Bordetella pertussis BP2948, Riboflavin biosynthesis protein RibD [Q7VUX0]

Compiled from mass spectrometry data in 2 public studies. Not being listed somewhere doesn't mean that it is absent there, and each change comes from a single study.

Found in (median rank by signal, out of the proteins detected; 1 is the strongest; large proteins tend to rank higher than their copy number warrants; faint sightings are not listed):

cultured cells — no. 780 of 1700 (2 studies, 590 to 970)

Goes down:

hfq deletion vs wild type, both in iron-depleted medium, in Bordetella pertussis Tohama I cultured in Steiner-Scholte medium: 3.9× (n=4)
iron-depleted vs iron-replete medium, hfq mutant, in Bordetella pertussis Tohama I cultured in Steiner-Scholte medium: 2.9× (n=4)